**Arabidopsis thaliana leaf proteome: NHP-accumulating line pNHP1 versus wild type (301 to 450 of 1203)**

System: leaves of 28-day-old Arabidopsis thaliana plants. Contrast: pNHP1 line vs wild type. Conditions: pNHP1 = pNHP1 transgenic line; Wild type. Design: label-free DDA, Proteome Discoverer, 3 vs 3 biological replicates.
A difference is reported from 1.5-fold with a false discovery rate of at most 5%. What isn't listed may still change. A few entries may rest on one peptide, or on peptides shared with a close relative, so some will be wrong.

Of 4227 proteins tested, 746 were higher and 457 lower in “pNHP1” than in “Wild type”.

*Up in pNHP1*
{"Gene": "XTH24", "Name": "Xyloglucan endotransglucosylase/hydrolase protein 24", "Fold change": "4-fold", "Same direction in": "3/3"}
{"Gene": "AVPL1", "Name": "Pyrophosphate-energized membrane proton pump 2", "Fold change": "4-fold", "Same direction in": "3/3"}
{"Gene": "RPI1", "Name": "Probable ribose-5-phosphate isomerase 1", "Fold change": "4-fold", "Same direction in": "3/3"}
{"Gene": "At4g27740", "Name": "Protein yippee-like At4g27740", "Fold change": "4-fold", "Same direction in": "3/3"}
{"Gene": "At3g53980", "Name": "(thale cress) hypothetical protein", "Fold change": "3.9-fold", "Same direction in": "3/3"}
{"Gene": "COX5B-1", "Name": "Cytochrome c oxidase subunit 5b-1, mitochondrial", "Fold change": "3.9-fold", "Same direction in": "3/3"}
{"Gene": "NDB2", "Name": "External alternative NAD(P)H-ubiquinone oxidoreductase B2, mitochondrial", "Fold change": "3.9-fold", "Same direction in": "3/3"}
{"Gene": "BG3", "Name": "Probable glucan endo-1,3-beta-glucosidase BG3", "Fold change": "3.9-fold", "Same direction in": "3/3"}
{"Gene": "LRK10L-1.4", "Name": "LEAF RUST 10 DISEASE-RESISTANCE LOCUS RECEPTOR-LIKE PROTEIN KINASE-like 1.4", "Fold change": "3.9-fold", "Same direction in": "3/3"}
{"Gene": "P4H5", "Name": "Prolyl 4-hydroxylase 5", "Fold change": "3.9-fold", "Same direction in": "3/3"}
{"Gene": "At5g24810", "Name": "ABC1 family protein", "Fold change": "3.8-fold", "Same direction in": "3/3"}
{"Gene": "At5g28740", "Name": "Tetratricopeptide repeat (TPR)-like superfamily protein", "Fold change": "3.8-fold", "Same direction in": "3/3"}
{"Gene": "CYP71B11", "Name": "Cytochrome P450 71B11", "Fold change": "3.8-fold", "Same direction in": "3/3"}
{"Gene": "At3g59020", "Name": "Importin beta-like SAD2 homolog", "Fold change": "3.8-fold", "Same direction in": "3/3"}
{"Gene": "UBP13", "Name": "Ubiquitin C-terminal hydrolase 13", "Fold change": "3.8-fold", "Same direction in": "3/3"}
{"Gene": "GSTF3", "Name": "Glutathione S-transferase F3", "Fold change": "3.8-fold", "Same direction in": "3/3"}
{"Gene": "FIS1A", "Name": "Mitochondrial fission 1 protein A", "Fold change": "3.7-fold", "Same direction in": "3/3"}
{"Gene": "WAK1", "Name": "Wall-associated receptor kinase 1", "Fold change": "3.7-fold", "Same direction in": "3/3"}
{"Gene": "At3g07300", "Name": "Translation initiation factor eIF2B subunit beta", "Fold change": "3.7-fold", "Same direction in": "3/3"}
{"Gene": "VPS28-2", "Name": "Vacuolar protein sorting-associated protein 28 homolog 2", "Fold change": "3.7-fold", "Same direction in": "3/3"}
{"Gene": "SSL7", "Name": "Protein STRICTOSIDINE SYNTHASE-LIKE 7", "Fold change": "3.7-fold", "Same direction in": "3/3"}
{"Gene": "At1g61730", "Name": "Probable transcription factor At1g61730", "Fold change": "3.7-fold", "Same direction in": "2/2"}
{"Gene": "CWINV1", "Name": "Beta-fructofuranosidase, insoluble isoenzyme CWINV1", "Fold change": "3.7-fold", "Same direction in": "3/3"}
{"Gene": "PMEI11", "Name": "Pectinesterase inhibitor 11", "Fold change": "3.7-fold", "Same direction in": "3/3"}
{"Gene": "HIR1", "Name": "Hypersensitive-induced response protein 1", "Fold change": "3.6-fold", "Same direction in": "3/3"}
{"Gene": "At1g55265", "Name": "Uncharacterized protein", "Fold change": "3.6-fold", "Same direction in": "3/3"}
{"Gene": "At3g13560", "Name": "Glucan endo-1,3-beta-glucosidase 4", "Fold change": "3.6-fold", "Same direction in": "3/3"}
{"Gene": "PME61", "Name": "Probable pectinesterase/pectinesterase inhibitor 61", "Fold change": "3.6-fold", "Same direction in": "3/3"}
{"Gene": "PDS5C", "Name": "Sister chromatid cohesion protein PDS5 homolog C", "Fold change": "3.6-fold", "Same direction in": "3/3"}
{"Gene": "CPK5", "Name": "Calcium-dependent protein kinase 5", "Fold change": "3.6-fold", "Same direction in": "3/3"}
{"Gene": "PDIL2-2", "Name": "Protein disulfide-isomerase like 2-2", "Fold change": "3.6-fold", "Same direction in": "3/3"}
{"Gene": "CINV1", "Name": "Alkaline/neutral invertase CINV1", "Fold change": "3.6-fold", "Same direction in": "3/3"}
{"Gene": "SOBIR1", "Name": "Leucine-rich repeat receptor-like serine/threonine/tyrosine-protein kinase SOBIR1", "Fold change": "3.5-fold", "Same direction in": "3/3"}
{"Gene": "At5g07340", "Name": "Calnexin homolog 2", "Fold change": "3.5-fold", "Same direction in": "3/3"}
{"Gene": "PMD2", "Name": "Peroxisomal and mitochondrial division factor 2", "Fold change": "3.5-fold", "Same direction in": "3/3"}
{"Gene": "At5g25040", "Name": "Probable folate-biopterin transporter 5", "Fold change": "3.5-fold", "Same direction in": "3/3"}
{"Gene": "TRX2", "Name": "Thioredoxin H2", "Fold change": "3.5-fold", "Same direction in": "3/3"}
{"Gene": "SSL5", "Name": "Protein STRICTOSIDINE SYNTHASE-LIKE 5", "Fold change": "3.5-fold", "Same direction in": "3/3"}
{"Gene": "ACA1", "Name": "Calcium-transporting ATPase 1", "Fold change": "3.5-fold", "Same direction in": "3/3"}
{"Gene": "CAR10", "Name": "Protein C2-DOMAIN ABA-RELATED 10", "Fold change": "3.5-fold", "Same direction in": "3/3"}
{"Gene": "SEC5B", "Name": "Exocyst complex component SEC5B", "Fold change": "3.5-fold", "Same direction in": "3/3"}
{"Gene": "CRK14", "Name": "Cysteine-rich receptor-like protein kinase 14", "Fold change": "3.5-fold", "Same direction in": "3/3"}
{"Gene": "UBP12", "Name": "Ubiquitin C-terminal hydrolase 12", "Fold change": "3.5-fold", "Same direction in": "3/3"}
{"Gene": "PER34", "Name": "Peroxidase 34", "Fold change": "3.5-fold", "Same direction in": "3/3"}
{"Gene": "SE", "Name": "Serrate RNA effector molecule", "Fold change": "3.4-fold", "Same direction in": "3/3"}
{"Gene": "ALY4", "Name": "THO complex subunit 4D", "Fold change": "3.4-fold", "Same direction in": "3/3"}
{"Gene": "RD19A", "Name": "Cysteine protease RD19A", "Fold change": "3.4-fold", "Same direction in": "3/3"}
{"Gene": "AL3", "Name": "PHD finger protein ALFIN-LIKE 3", "Fold change": "3.4-fold", "Same direction in": "3/3"}
{"Gene": "DHNAT1", "Name": "1,4-dihydroxy-2-naphthoyl-CoA thioesterase 1", "Fold change": "3.4-fold", "Same direction in": "3/3"}
{"Gene": "AT3G06670", "Name": "Binding protein", "Fold change": "3.4-fold", "Same direction in": "3/3"}
{"Gene": "CLPX1", "Name": "CLP protease regulatory subunit CLPX1, mitochondrial", "Fold change": "3.4-fold", "Same direction in": "3/3"}
{"Gene": "PNG1", "Name": "Peptide-N(4)-(N-acetyl-beta-glucosaminyl)asparagine amidase", "Fold change": "3.3-fold", "Same direction in": "3/3"}
{"Gene": "HSR4", "Name": "Protein HYPER-SENSITIVITY-RELATED 4", "Fold change": "3.3-fold", "Same direction in": "3/3"}
{"Gene": "CRK7", "Name": "Cysteine-rich receptor-like protein kinase 7", "Fold change": "3.3-fold", "Same direction in": "3/3"}
{"Gene": "SOBER1", "Name": "Carboxylesterase SOBER1", "Fold change": "3.3-fold", "Same direction in": "3/3"}
{"Gene": "HSP90-6", "Name": "Heat shock protein 90-6, mitochondrial", "Fold change": "3.3-fold", "Same direction in": "3/3"}
{"Gene": "At5g52580", "Name": "RabGAP/TBC domain-containing protein", "Fold change": "3.3-fold", "Same direction in": "3/3"}
{"Gene": "MSL1", "Name": "Mechanosensitive ion channel protein 1, mitochondrial", "Fold change": "3.3-fold", "Same direction in": "3/3"}
{"Gene": "VAD1", "Name": "Protein VASCULAR ASSOCIATED DEATH 1, chloroplastic", "Fold change": "3.3-fold", "Same direction in": "3/3"}
{"Gene": "DIR20", "Name": "Dirigent protein 20", "Fold change": "3.3-fold", "Same direction in": "3/3"}
{"Gene": "GLN1-1", "Name": "Glutamine synthetase cytosolic isozyme 1-1", "Fold change": "3.3-fold", "Same direction in": "3/3"}
{"Gene": "At5g48380", "Name": "Probably inactive leucine-rich repeat receptor-like protein kinase At5g48380", "Fold change": "3.2-fold", "Same direction in": "3/3"}
{"Gene": "SUC1", "Name": "Sucrose transport protein SUC1", "Fold change": "3.2-fold", "Same direction in": "3/3"}
{"Gene": "ABCC1", "Name": "ABC transporter C family member 1", "Fold change": "3.2-fold", "Same direction in": "3/3"}
{"Gene": "TOL1", "Name": "TOM1-like protein 1", "Fold change": "3.2-fold", "Same direction in": "3/3"}
{"Gene": "ERDJ2B", "Name": "DnaJ protein ERDJ2B", "Fold change": "3.2-fold", "Same direction in": "3/3"}
{"Gene": "HPAT1", "Name": "Hydroxyproline O-arabinosyltransferase 1", "Fold change": "3.2-fold", "Same direction in": "3/3"}
{"Gene": "STP4", "Name": "Sugar transport protein 4", "Fold change": "3.2-fold", "Same direction in": "3/3"}
{"Gene": "MPK3", "Name": "Mitogen-activated protein kinase 3", "Fold change": "3.1-fold", "Same direction in": "3/3"}
{"Gene": "WAK2", "Name": "Wall-associated receptor kinase 2", "Fold change": "3.1-fold", "Same direction in": "3/3"}
{"Gene": "RD21B", "Name": "Probable cysteine protease RD21B", "Fold change": "3.1-fold", "Same direction in": "3/3"}
{"Gene": "PDIL1-2", "Name": "Protein disulfide isomerase-like 1-2", "Fold change": "3.1-fold", "Same direction in": "3/3"}
{"Gene": "LRR-RLK", "Name": "Probable leucine-rich repeat receptor-like serine/threonine-protein kinase At3g14840", "Fold change": "3.1-fold", "Same direction in": "3/3"}
{"Gene": "MFP1", "Name": "MAR-binding filament-like protein 1", "Fold change": "3.1-fold", "Same direction in": "3/3"}
{"Gene": "At2g41250", "Name": "Haloacid dehalogenase-like hydrolase (HAD) superfamily protein", "Fold change": "3.1-fold", "Same direction in": "3/3"}

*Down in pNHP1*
{"Gene": "XTH4", "Protein name": "Xyloglucan endotransglucosylase/hydrolase protein 4", "Fold change": "2.1-fold", "Same direction in": "3/3"}
{"Gene": "SMC3", "Protein name": "Structural maintenance of chromosomes protein 3", "Fold change": "2.1-fold", "Same direction in": "3/3"}
{"Gene": "KOR", "Protein name": "Endoglucanase 25", "Fold change": "2.1-fold", "Same direction in": "3/3"}
{"Gene": "DHAR1", "Protein name": "Glutathione S-transferase DHAR1, mitochondrial", "Fold change": "2.1-fold", "Same direction in": "3/3"}
{"Gene": "NAS4", "Protein name": "Probable nicotianamine synthase 4", "Fold change": "2.1-fold", "Same direction in": "3/3"}
{"Gene": "NMT2", "Protein name": "Phosphoethanolamine N-methyltransferase 2", "Fold change": "2.1-fold", "Same direction in": "3/3"}
{"Gene": "MES18", "Protein name": "Methylesterase 18", "Fold change": "2.1-fold", "Same direction in": "3/3"}
{"Gene": "PUMPKIN", "Protein name": "Uridylate kinase PUMPKIN, chloroplastic", "Fold change": "2.1-fold", "Same direction in": "3/3"}
{"Gene": "PU1", "Protein name": "Pullulanase 1, chloroplastic", "Fold change": "2.1-fold", "Same direction in": "3/3"}
{"Gene": "At1g13820", "Protein name": "Alpha/beta-Hydrolases superfamily protein", "Fold change": "2.1-fold", "Same direction in": "3/3"}
{"Gene": "LHCA5", "Protein name": "Photosystem I chlorophyll a/b-binding protein 5, chloroplastic", "Fold change": "2.1-fold", "Same direction in": "3/3"}
{"Gene": "NOL", "Protein name": "Chlorophyll(ide) b reductase NOL, chloroplastic", "Fold change": "2.1-fold", "Same direction in": "3/3"}
{"Gene": "AT5G37360", "Protein name": "", "Fold change": "2-fold", "Same direction in": "3/3"}
{"Gene": "AT4G20760", "Protein name": "NAD(P)-binding Rossmann-fold superfamily protein", "Fold change": "2-fold", "Same direction in": "3/3"}
{"Gene": "SQE3", "Protein name": "Squalene epoxidase 3", "Fold change": "2-fold", "Same direction in": "3/3"}
{"Gene": "CAD7", "Protein name": "Cinnamyl alcohol dehydrogenase 7", "Fold change": "2-fold", "Same direction in": "3/3"}
{"Gene": "SBT4.1", "Protein name": "Subtilisin-like protease SBT4.1", "Fold change": "2-fold", "Same direction in": "3/3"}
{"Gene": "SBT1.4", "Protein name": "Subtilisin-like protease SBT1.4", "Fold change": "2-fold", "Same direction in": "3/3"}
{"Gene": "PLGG1", "Protein name": "Plastidal glycolate/glycerate translocator 1, chloroplastic", "Fold change": "2-fold", "Same direction in": "3/3"}
{"Gene": "At5g62140", "Protein name": "ATP-dependent Clp protease ATP-binding subunit", "Fold change": "2-fold", "Same direction in": "3/3"}
{"Gene": "SBT2.6", "Protein name": "Subtilisin-like protease SBT2.6", "Fold change": "2-fold", "Same direction in": "3/3"}
{"Gene": "At3g52250", "Protein name": "Duplicated homeodomain-like superfamily protein", "Fold change": "2-fold", "Same direction in": "3/3"}
{"Gene": "FLS1", "Protein name": "Flavonol synthase/flavanone 3-hydroxylase", "Fold change": "2-fold", "Same direction in": "3/3"}
{"Gene": "ABCB26", "Protein name": "ABC transporter B family member 26, chloroplastic", "Fold change": "2-fold", "Same direction in": "3/3"}
{"Gene": "PAE12", "Protein name": "Pectin acetylesterase 12", "Fold change": "2-fold", "Same direction in": "3/3"}
{"Gene": "At4g33625", "Protein name": "At4g33625", "Fold change": "2-fold", "Same direction in": "3/3"}
{"Gene": "At1g29700", "Protein name": "Metallo-hydrolase/oxidoreductase superfamily protein", "Fold change": "2-fold", "Same direction in": "3/3"}
{"Gene": "At4g18740", "Protein name": "Rho termination factor", "Fold change": "2-fold", "Same direction in": "3/3"}
{"Gene": "AT3G63160", "Protein name": "", "Fold change": "2-fold", "Same direction in": "3/3"}
{"Gene": "KAT5", "Protein name": "3-ketoacyl-CoA thiolase 5, peroxisomal", "Fold change": "2-fold", "Same direction in": "3/3"}
{"Gene": "At1g78915", "Protein name": "Tetratricopeptide repeat (TPR)-like superfamily protein", "Fold change": "2-fold", "Same direction in": "3/3"}
{"Gene": "APR1", "Protein name": "5'-adenylylsulfate reductase 1, chloroplastic", "Fold change": "2-fold", "Same direction in": "3/3"}
{"Gene": "AK2", "Protein name": "Aspartokinase 2, chloroplastic", "Fold change": "2-fold", "Same direction in": "3/3"}
{"Gene": "PNSL3", "Protein name": "Photosynthetic NDH subunit of lumenal location 3, chloroplastic", "Fold change": "2-fold", "Same direction in": "3/3"}
{"Gene": "AT3G56010", "Protein name": "Transmembrane protein", "Fold change": "2-fold", "Same direction in": "3/3"}
{"Gene": "AT5G42070", "Protein name": "Uncharacterized protein At5g42070", "Fold change": "2-fold", "Same direction in": "3/3"}
{"Gene": "SQE2", "Protein name": "Squalene epoxidase 2, mitochondrial", "Fold change": "2-fold", "Same direction in": "3/3"}
{"Gene": "FKBP12", "Protein name": "Peptidyl-prolyl cis-trans isomerase FKBP12", "Fold change": "2-fold", "Same direction in": "3/3"}
{"Gene": "At3g06035", "Protein name": "Uncharacterized GPI-anchored protein At3g06035", "Fold change": "2-fold", "Same direction in": "3/3"}
{"Gene": "BGAL8", "Protein name": "Beta-galactosidase 8", "Fold change": "2-fold", "Same direction in": "3/3"}
{"Gene": "CBBY", "Protein name": "CBBY-like protein", "Fold change": "1.9-fold", "Same direction in": "3/3"}
{"Gene": "PEX4", "Protein name": "Protein PEROXIN-4", "Fold change": "1.9-fold", "Same direction in": "3/3"}
{"Gene": "GASA14", "Protein name": "Gibberellin-regulated protein 14", "Fold change": "1.9-fold", "Same direction in": "3/3"}
{"Gene": "FKBP17-1", "Protein name": "Peptidyl-prolyl cis-trans isomerase FKBP17-1, chloroplastic", "Fold change": "1.9-fold", "Same direction in": "3/3"}
{"Gene": "At2g20920", "Protein name": "(thale cress) hypothetical protein", "Fold change": "1.9-fold", "Same direction in": "3/3"}
{"Gene": "CP12-2", "Protein name": "Calvin cycle protein CP12-2, chloroplastic", "Fold change": "1.9-fold", "Same direction in": "3/3"}
{"Gene": "At3g61260", "Protein name": "Uncharacterized protein At3g61260", "Fold change": "1.9-fold", "Same direction in": "3/3"}
{"Gene": "EXL3", "Protein name": "Protein EXORDIUM-like 3", "Fold change": "1.9-fold", "Same direction in": "3/3"}
{"Gene": "CUT1", "Protein name": "3-ketoacyl-CoA synthase 6", "Fold change": "1.9-fold", "Same direction in": "3/3"}
{"Gene": "FSD1", "Protein name": "Superoxide dismutase [Fe] 1, chloroplastic", "Fold change": "1.9-fold", "Same direction in": "3/3"}
{"Gene": "At3g20820", "Protein name": "Leucine-rich repeat (LRR) family protein", "Fold change": "1.9-fold", "Same direction in": "3/3"}
{"Gene": "SEOB", "Protein name": "Protein SIEVE ELEMENT OCCLUSION B", "Fold change": "1.9-fold", "Same direction in": "3/3"}
{"Gene": "SOQ1", "Protein name": "Protein SUPPRESSOR OF QUENCHING 1, chloroplastic", "Fold change": "1.9-fold", "Same direction in": "3/3"}
{"Gene": "At3g28760", "Protein name": "3-dehydroquinate synthase", "Fold change": "1.9-fold", "Same direction in": "3/3"}
{"Gene": "At2g10940", "Protein name": "At2g10940/F15K19.1", "Fold change": "1.9-fold", "Same direction in": "3/3"}
{"Gene": "rpl33", "Protein name": "Large ribosomal subunit protein bL33c", "Fold change": "1.9-fold", "Same direction in": "3/3"}
{"Gene": "AKHSDH2", "Protein name": "Bifunctional aspartokinase/homoserine dehydrogenase 2, chloroplastic", "Fold change": "1.9-fold", "Same direction in": "3/3"}
{"Gene": "NIR1", "Protein name": "Ferredoxin--nitrite reductase, chloroplastic", "Fold change": "1.9-fold", "Same direction in": "3/3"}
{"Gene": "FUM2", "Protein name": "Fumarate hydratase 2", "Fold change": "1.9-fold", "Same direction in": "3/3"}
{"Gene": "At2g42975", "Protein name": "Myosin-G heavy chain-like protein", "Fold change": "1.9-fold", "Same direction in": "3/3"}
{"Gene": "CGLD27", "Protein name": "Protein CONSERVED IN THE GREEN LINEAGE AND DIATOMS 27, chloroplastic", "Fold change": "1.9-fold", "Same direction in": "3/3"}
{"Gene": "CESA1", "Protein name": "Cellulose synthase A catalytic subunit 1 [UDP-forming]", "Fold change": "1.9-fold", "Same direction in": "3/3"}
{"Gene": "At1g14345", "Protein name": "NAD(P)-linked oxidoreductase superfamily protein", "Fold change": "1.9-fold", "Same direction in": "3/3"}
{"Gene": "FATA2", "Protein name": "Oleoyl-acyl carrier protein thioesterase 2, chloroplastic", "Fold change": "1.9-fold", "Same direction in": "3/3"}
{"Gene": "SPS4", "Protein name": "Sucrose-phosphate synthase 4", "Fold change": "1.9-fold", "Same direction in": "3/3"}
{"Gene": "At5g16930", "Protein name": "AAA-type ATPase family protein", "Fold change": "1.9-fold", "Same direction in": "3/3"}
{"Gene": "PIP1.4", "Protein name": "Probable aquaporin PIP1-4", "Fold change": "1.8-fold", "Same direction in": "3/3"}
{"Gene": "P5CSA", "Protein name": "Delta-1-pyrroline-5-carboxylate synthase A", "Fold change": "1.8-fold", "Same direction in": "3/3"}
{"Gene": "At1g75280", "Protein name": "Isoflavone reductase homolog P3", "Fold change": "1.8-fold", "Same direction in": "3/3"}
{"Gene": "RH49", "Protein name": "DEAD-box ATP-dependent RNA helicase 49", "Fold change": "1.8-fold", "Same direction in": "3/3"}
{"Gene": "BXL7", "Protein name": "Probable beta-D-xylosidase 7", "Fold change": "1.8-fold", "Same direction in": "3/3"}
{"Gene": "SVR3", "Protein name": "Putative elongation factor TypA-like SVR3, chloroplastic", "Fold change": "1.8-fold", "Same direction in": "3/3"}
{"Gene": "PSBT", "Protein name": "Photosystem II 5 kDa protein, chloroplastic", "Fold change": "1.8-fold", "Same direction in": "3/3"}
{"Gene": "BGAL1", "Protein name": "Beta-galactosidase 1", "Fold change": "1.8-fold", "Same direction in": "3/3"}
{"Gene": "AT5G08570", "Protein name": "Pyruvate kinase", "Fold change": "1.8-fold", "Same direction in": "3/3"}